Title: NAPE 22:6_14:0

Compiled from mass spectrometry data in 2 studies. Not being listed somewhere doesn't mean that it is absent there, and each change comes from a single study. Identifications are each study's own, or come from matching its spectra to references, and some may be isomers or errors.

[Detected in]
- liver (Mus musculus): 1 study

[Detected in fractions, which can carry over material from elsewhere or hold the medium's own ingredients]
- skeletal muscle, mitochondria (Mus musculus): 1 study

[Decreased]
- liver of pregnant mice at gestational day 17; LPS (5 h) vs vehicle: 1.9× (n=7)